# Akkermansia muciniphila serS (Serine--tRNA ligase)

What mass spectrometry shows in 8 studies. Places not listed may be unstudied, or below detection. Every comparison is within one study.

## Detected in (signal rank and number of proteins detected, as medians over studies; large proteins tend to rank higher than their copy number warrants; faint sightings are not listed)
* cultured cells | no. 220 of 1400 (6 studies, 170 to 540)
* feces (Mus musculus with Bacteroides caecimuris with Akkermansia muciniphila) | no. 2400 of 3900 (1 study)

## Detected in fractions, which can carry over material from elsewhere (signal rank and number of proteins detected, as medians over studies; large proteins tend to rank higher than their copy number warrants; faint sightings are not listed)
* cultured cells, EV-free supernatant | no. 150 of 1000 (1 study)
* cultured cells, extracellular vesicles | no. 390 of 1400 (2 studies, 360 to 420)

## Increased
* added Akkermansia muciniphila vs Bacteroides caecimuris alone, in control mice, in feces of gnotobiotic mice colonized with Bacteroides caecimuris: quantified only in wild type, +Akkermansia (n=6)
* added Akkermansia muciniphila vs Bacteroides caecimuris alone, in Hsp60-deleted mice, in feces of gnotobiotic mice colonized with Bacteroides caecimuris: quantified only in Hsp60 deletion, +Akkermansia (n=6)

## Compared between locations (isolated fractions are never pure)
* extracellular vesicles vs EV-free supernatant, in secreted fractions of Akkermansia muciniphila culture medium: 4.9× lower (n=3)